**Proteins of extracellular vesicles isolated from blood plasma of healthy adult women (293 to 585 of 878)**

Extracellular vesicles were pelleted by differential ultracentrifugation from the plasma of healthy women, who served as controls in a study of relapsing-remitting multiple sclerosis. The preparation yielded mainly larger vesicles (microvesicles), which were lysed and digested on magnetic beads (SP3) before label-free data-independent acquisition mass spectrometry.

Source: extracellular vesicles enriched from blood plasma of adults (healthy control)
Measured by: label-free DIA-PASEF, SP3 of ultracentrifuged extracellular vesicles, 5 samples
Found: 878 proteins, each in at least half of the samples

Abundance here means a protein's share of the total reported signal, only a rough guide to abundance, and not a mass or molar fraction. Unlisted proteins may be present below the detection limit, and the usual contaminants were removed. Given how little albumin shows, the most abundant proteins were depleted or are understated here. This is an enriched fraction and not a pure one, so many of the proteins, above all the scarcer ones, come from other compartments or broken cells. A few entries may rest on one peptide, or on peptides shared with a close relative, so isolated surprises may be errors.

rank	symbol	protein_name	amount (ppm)
293	ATP5F1A	ATP synthase F(1) complex subunit alpha, mitochondrial	110
294	S100A9	Protein S100-A9	110
295	IGLV5-45	Immunoglobulin lambda variable 5-45	110
296	GNB2	Guanine nucleotide-binding protein G(I)/G(S)/G(T) subunit beta-2	110
297	CFD	Complement factor D	110
298	IGHV3-38-3	Probable non-functional immunoglobulin heavy variable 3-38-3	110
299	LTF	Lactotransferrin	110
300	IGLV9-49	Immunoglobulin lambda variable 9-49	110
301	TXNL4B	Thioredoxin-like protein 4B	110
302	CDH5	Cadherin-5	110
303	ADD1	Alpha-adducin	110
304	IGHV1-18	Immunoglobulin heavy variable 1-18	110
305	DMTN	Dematin	100
306	PCBP2	Poly(rC)-binding protein 2	100
307	CFP	Properdin	100
308	SPATA22	Spermatogenesis-associated protein 22	100
309	PRDX6	Peroxiredoxin-6	100
310	RHCE/RHD	Blood group Rh(CE) polypeptide	100
311	CFL1	Cofilin-1	100
312	SELL	L-selectin	100
313	CAP1	Adenylyl cyclase-associated protein 1	100
314	MYH9	Myosin-9	99
315	IGHV4-28	Immunoglobulin heavy variable 4-28	99
316	ARHGAP1	Rho GTPase-activating protein 1	97
317	S100A8	Protein S100-A8	97
318	CD44	CD44 antigen	96
319	IGHV3-16	Probable non-functional immunoglobulin heavy variable 3-16	95
320	RAB8B	Ras-related protein Rab-8B	95
321	RADX	RPA-related protein RADX	94
322	EHD1	EH domain-containing protein 1	93
323	QSOX1	Sulfhydryl oxidase 1	93
324	LDHB	L-lactate dehydrogenase B chain	93
325	RAC1	Ras-related C3 botulinum toxin substrate 1	92
326	F11	Coagulation factor XI	92
327	ILK	Scaffold protein ILK	91
328	MASP1	Mannan-binding lectin serine protease 1	90
329	PKM	Pyruvate kinase PKM	90
330	CFHR5	Complement factor H-related protein 5	89
331	ICAM3	Intercellular adhesion molecule 3	89
332	SPTBN1	Spectrin beta chain, non-erythrocytic 1	88
333	ANG	Angiogenin	88
334	IFT122	Intraflagellar transport protein 122 homolog	88
335	BLMH	Bleomycin hydrolase	87
336	LYZ	Lysozyme C	87
337	YWHAZ	14-3-3 protein zeta/delta	87
338	CD36	Platelet glycoprotein 4	87
339	IGHV1-45	Immunoglobulin heavy variable 1-45	86
340	MFGE8	Lactadherin	86
341	TFRC	Transferrin receptor protein 1	85
342	PSMD6	26S proteasome non-ATPase regulatory subunit 6	83
343	RSU1	Ras suppressor protein 1	83
344	PSMA1	Proteasome subunit alpha type-1	83
345	PARVB	Beta-parvin	81
346	CST3	Cystatin-C	80
347	PPIA	Peptidyl-prolyl cis-trans isomerase A	79
348	GAS2L3	GAS2-like protein 3	79
349	AOC3	Amine oxidase [copper-containing] 3	79
350	MMRN1	Multimerin-1	79
351	LCP1	Plastin-2	79
352	RAB27B	Ras-related protein Rab-27B	79
353	IGHV5-10-1	Immunoglobulin heavy variable 5-10-1	78
354	MYOM1	Myomesin-1	77
355	PSMA4	Proteasome subunit alpha type-4	77
356	TAGLN2	Transgelin-2	76
357	LYVE1	Lymphatic vessel endothelial hyaluronic acid receptor 1	76
358	CRP	C-reactive protein	76
359	RAB1B	Ras-related protein Rab-1B	76
360	PSMB6	Proteasome subunit beta type-6	75
361	FCN2	Ficolin-2	75
362	ENO1	Alpha-enolase	75
363	PANX2	Pannexin-2	73
364	CETP	Cholesteryl ester transfer protein	73
365	PLEK	Pleckstrin	73
366	MPP1	55 kDa erythrocyte membrane protein	73
367	AHCY	Adenosylhomocysteinase	72
368	TMSB4X	Thymosin beta-4	72
369	MYADM	Myeloid-associated differentiation marker	71
370	PSMB4	Proteasome subunit beta type-4	71
371	PTGS1	Prostaglandin G/H synthase 1	71
372	CRTAC1	Cartilage acidic protein 1	70
373	TXN	Thioredoxin	69
374	TPM3	Tropomyosin alpha-3 chain	69
375	LTBP1	Latent-transforming growth factor beta-binding protein 1	69
376	PRKAR1A	cAMP-dependent protein kinase type I-alpha regulatory subunit	69
377	GP9	Platelet glycoprotein IX	69
378	FAM110A	Protein FAM110A	68
379	HSP90B1	Endoplasmin	68
380	CFHR4	Complement factor H-related protein 4	68
381	EFEMP1	EGF-containing fibulin-like extracellular matrix protein 1	67
382	FABP5	Fatty acid-binding protein 5	67
383	ARAP1	Arf-GAP with Rho-GAP domain, ANK repeat and PH domain-containing protein 1	67
384	IGKV1D-13/IGKV1-13	Immunoglobulin kappa variable 1D-13	66
385	DBH	Dopamine beta-hydroxylase	66
386	APOC2	Apolipoprotein C-II	66
387	IGHV1-3	Immunoglobulin heavy variable 1-3	65
388	RAP1A	Ras-related protein Rap-1A	65
389	IGHV1-8	Immunoglobulin heavy variable 1-8	65
390	CLIC1	Chloride intracellular channel protein 1	64
391	CCT8	T-complex protein 1 subunit theta	64
392	NHERF1	Na(+)/H(+) exchange regulatory cofactor NHE-RF1	64
393	H2AC4/H2AZ1/H2AC11/…	Histone H2A type 1-B/E	63
394	F11R	Junctional adhesion molecule A	63
395	IGLV6-57	Immunoglobulin lambda variable 6-57	63
396	PECAM1	Platelet endothelial cell adhesion molecule	63
397	IGKV2-40/IGKV2D-40	Immunoglobulin kappa variable 2-40	62
398	THBS4	Thrombospondin-4	62
399	HSPA5	Endoplasmic reticulum chaperone BiP	61
400	SRGN	Serglycin	61
401	IGHV1-46	Immunoglobulin heavy variable 1-46	61
402	PDCD6IP	Programmed cell death 6-interacting protein	61
403	MBL2	Mannose-binding protein C	61
404	CD47	Leukocyte surface antigen CD47	61
405	SELP	P-selectin	60
406	MUCL1	Mucin-like protein 1	60
407	SAR1A	Small COPII coat GTPase SAR1A	60
408	MAN1A1	Mannosyl-oligosaccharide 1,2-alpha-mannosidase IA	59
409	FCGBP	IgGFc-binding protein	59
410	ACTN1	Alpha-actinin-1	59
411	CRISP3	Cysteine-rich secretory protein 3	58
412	APEH	Acylamino-acid-releasing enzyme	58
413	FKBP1A	Peptidyl-prolyl cis-trans isomerase FKBP1A	58
414	PSMB1	Proteasome subunit beta type-1	58
415	GYPA	Glycophorin-A	58
416	HSP90AA1	Heat shock protein HSP 90-alpha	58
417	RAB1A	Ras-related protein Rab-1A	57
418	FLOT2	Flotillin-2	57
419	ADAM10	Disintegrin and metalloproteinase domain-containing protein 10	57
420	FLOT1	Flotillin-1	57
421	CCT4	T-complex protein 1 subunit delta	56
422	RAB6A	Ras-related protein Rab-6A	56
423	PSMB3	Proteasome subunit beta type-3	56
424	CAMP	Cathelicidin antimicrobial peptide	55
425	FITM1	Fat storage-inducing transmembrane protein 1	55
426	APOA5	Apolipoprotein A-V	55
427	ARPC5	Actin-related protein 2/3 complex subunit 5	54
428	DSP	Desmoplakin	54
429	MYL9	Myosin regulatory light polypeptide 9	54
430	ALDH1A1	Aldehyde dehydrogenase 1A1	54
431	PSMA5	Proteasome subunit alpha type-5	54
432	CCT6A	T-complex protein 1 subunit zeta	54
433	LIMS1	LIM and senescent cell antigen-like-containing domain protein 1	53
434	ARF3/ARF1	ADP-ribosylation factor 3	52
435	FCGR3A	Low affinity immunoglobulin gamma Fc region receptor III-A	52
436	PSME1	Proteasome activator complex subunit 1	52
437	ABI1	Abl interactor 1	52
438	CA2	Carbonic anhydrase 2	52
439	HLA-B	HLA class I histocompatibility antigen, B alpha chain	51
440	NCAM1	Neural cell adhesion molecule 1	51
441	GSTP1	Glutathione S-transferase P	51
442	ZYX	Zyxin	51
443	HK1	Hexokinase-1	51
444	WDR1	WD repeat-containing protein 1	51
445	PROZ	Vitamin K-dependent protein Z	51
446	VPS35	Vacuolar protein sorting-associated protein 35	51
447	TREML1	Trem-like transcript 1 protein	50
448	ANXA2	Annexin A2	50
449	PLS3	Plastin-3	50
450	ARG1	Arginase-1	50
451	MST1	Hepatocyte growth factor-like protein	50
452	ITGB1	Integrin beta-1	49
453	PIP4K2A	Phosphatidylinositol 5-phosphate 4-kinase type-2 alpha	49
454	PDIA3	Protein disulfide-isomerase A3	49
455	IGFBP2	Insulin-like growth factor-binding protein 2	48
456	FBLN5	Fibulin-5	48
457	EEF1A1/EEF1A1P5	Elongation factor 1-alpha 1	48
458	ATP1A1	Sodium/potassium-transporting ATPase subunit alpha-1	48
459	YES1	Tyrosine-protein kinase Yes	48
460	NAP1L4	Nucleosome assembly protein 1-like 4	47
461	ARPC1B	Actin-related protein 2/3 complex subunit 1B	47
462	ATP5F1B	ATP synthase F(1) complex subunit beta, mitochondrial	47
463	PTGDS	Prostaglandin-H2 D-isomerase	47
464	ARF6	ADP-ribosylation factor 6	46
465	TMOD1	Tropomodulin-1	46
466	RARRES2	Retinoic acid receptor responder protein 2	46
467	COLEC10	Collectin-10	45
468	MPIG6B	Megakaryocyte and platelet inhibitory receptor G6b	45
469	PSMA6	Proteasome subunit alpha type-6	45
470	RAB7A	Ras-related protein Rab-7a	45
471	DPYSL2	Dihydropyrimidinase-related protein 2	45
472	HLA-C	HLA class I histocompatibility antigen, C alpha chain	45
473	GNG11	Guanine nucleotide-binding protein G(I)/G(S)/G(O) subunit gamma-11	45
474	TCP1	T-complex protein 1 subunit alpha	45
475	YWHAE	14-3-3 protein epsilon	45
476	SMIM1	Small integral membrane protein 1	44
477	NNT	NAD(P) transhydrogenase, mitochondrial	44
478	ACTR2	Actin-related protein 2	44
479	TPI1	Triosephosphate isomerase	44
480	CALM1/CALM2/CALM3	Calmodulin-1	44
481	IGKV2D-30	Immunoglobulin kappa variable 2D-30	44
482	KRAS	GTPase KRas	43
483	SOD3	Extracellular superoxide dismutase [Cu-Zn]	43
484	LPL	Lipoprotein lipase	43
485	PGD	6-phosphogluconate dehydrogenase, decarboxylating	43
486	PI16	Peptidase inhibitor 16	43
487	IGLV4-60	Immunoglobulin lambda variable 4-60	42
488	ITLN1	Intelectin-1	42
489	FGL1	Fibrinogen-like protein 1	42
490	GNAI3	Guanine nucleotide-binding protein G(i) subunit alpha-3	41
491	CAPN1	Calpain-1 catalytic subunit	41
492	PIGR	Polymeric immunoglobulin receptor	41
493	LASP1	LIM and SH3 domain protein 1	41
494	GSR	Glutathione reductase, mitochondrial	40
495	GNA13	Guanine nucleotide-binding protein subunit alpha-13	40
496	PSMB8	Proteasome subunit beta type-8	40
497	GSTO1	Glutathione S-transferase omega-1	40
498	SPARC	SPARC	40
499	FHOD1	FH1/FH2 domain-containing protein 1	40
500	CAPZA2	F-actin-capping protein subunit alpha-2	40
501	GGH	Gamma-glutamyl hydrolase	40
502	CAVIN2	Caveolae-associated protein 2	40
503	COMP	Cartilage oligomeric matrix protein	39
504	AP2A1	AP-2 complex subunit alpha-1	39
505	IL1RAP	Interleukin-1 receptor accessory protein	39
506	CD59	CD59 glycoprotein	39
507	TUBB	Tubulin beta chain	39
508	LSP1	Lymphocyte-specific protein 1	39
509	FLT4	Vascular endothelial growth factor receptor 3	39
510	NUP188	Nucleoporin NUP188	39
511	TNXB	Tenascin-X	38
512	FAH	Fumarylacetoacetase	38
513	MGAT1	Alpha-1,3-mannosyl-glycoprotein 2-beta-N-acetylglucosaminyltransferase	38
514	JUP	Junction plakoglobin	38
515	RAB5C	Ras-related protein Rab-5C	38
516	VASN	Vasorin	38
517	PTPRC	Receptor-type tyrosine-protein phosphatase C	38
518	TMOD3	Tropomodulin-3	38
519	ENDOD1	Endonuclease domain-containing 1 protein	38
520	PSMA3	Proteasome subunit alpha type-3	37
521	ATP2A3	Sarcoplasmic/endoplasmic reticulum calcium ATPase 3	37
522	RAP2B	Ras-related protein Rap-2b	37
523	ARPC2	Actin-related protein 2/3 complex subunit 2	37
524	PSMB2	Proteasome subunit beta type-2	37
525	ADAMTSL4	ADAMTS-like protein 4	37
526	STIP1	Stress-induced-phosphoprotein 1	37
527	HSPB1	Heat shock protein beta-1	37
528	TUBB3	Tubulin beta-3 chain	37
529	CD84	SLAM family member 5	37
530	ARHGDIB	Rho GDP-dissociation inhibitor 2	36
531	CTSD	Cathepsin D	36
532	CAND1	Cullin-associated NEDD8-dissociated protein 1	36
533	INHBC	Inhibin beta C chain	36
534	PCOLCE	Procollagen C-endopeptidase enhancer 1	36
535	ANXA5	Annexin A5	36
536	PKN1	Serine/threonine-protein kinase N1	36
537	GNAS	Guanine nucleotide-binding protein G(s) subunit alpha isoforms short	36
538	ERP44	Endoplasmic reticulum resident protein 44	36
539	RAC2	Ras-related C3 botulinum toxin substrate 2	36
540	INF2	Inverted formin-2	36
541	SLC29A1	Equilibrative nucleoside transporter 1	36
542	YWHAG	14-3-3 protein gamma	36
543	SH3BGRL3	SH3 domain-binding glutamic acid-rich-like protein 3	36
544	EHD3	EH domain-containing protein 3	35
545	PSMA7	Proteasome subunit alpha type-7	35
546	VIM	Vimentin	35
547	ADD3	Gamma-adducin	35
548	BLVRB	Flavin reductase (NADPH)	35
549	PEBP1	Phosphatidylethanolamine-binding protein 1	35
550	ADH1B/ADH1C/ADH1A	All-trans-retinol dehydrogenase [NAD(+)] ADH1B	35
551	CYB5R3	NADH-cytochrome b5 reductase 3	35
552	S100A4	Protein S100-A4	34
553	LDHA	L-lactate dehydrogenase A chain	34
554	ADSL	Adenylosuccinate lyase	34
555	CCT7	T-complex protein 1 subunit eta	34
556	NCKAP1L	Nck-associated protein 1-like	34
557	ACLY	ATP-citrate synthase	34
558	CSRP1	Cysteine and glycine-rich protein 1	34
559	CCT3	T-complex protein 1 subunit gamma	34
560	EMILIN1	EMILIN-1	34
561	PNP	Purine nucleoside phosphorylase	34
562	ANXA11	Annexin A11	33
563	GNAQ	Guanine nucleotide-binding protein G(q) subunit alpha	33
564	KRT19	Keratin, type I cytoskeletal 19	33
565	GNPTG	N-acetylglucosamine-1-phosphotransferase subunit gamma	33
566	PEPD	Xaa-Pro dipeptidase	33
567	TGFB1	Transforming growth factor beta-1 proprotein	33
568	CNTN1	Contactin-1	33
569	FCER1G	High affinity immunoglobulin epsilon receptor subunit gamma	33
570	CALD1	Caldesmon	33
571	IGLV3-27	Immunoglobulin lambda variable 3-27	33
572	RNH1	Ribonuclease inhibitor	33
573	ST8SIA4	CMP-N-acetylneuraminate-poly-alpha-2,8-sialyltransferase	32
574	F7	Coagulation factor VII	32
575	SOD2	Superoxide dismutase [Mn], mitochondrial	32
576	FSIP2	Fibrous sheath-interacting protein 2	32
577	SAE1	SUMO-activating enzyme subunit 1	32
578	PSMC2	26S proteasome regulatory subunit 7	32
579	MDH1	Malate dehydrogenase, cytoplasmic	31
580	TMED10	Transmembrane emp24 domain-containing protein 10	31
581	CAPZB	F-actin-capping protein subunit beta	31
582	SAA2	Serum amyloid A-2 protein	31
583	PTPRJ	Receptor-type tyrosine-protein phosphatase eta	31
584	YWHAH	14-3-3 protein eta	30
585	TALDO1	Transaldolase	30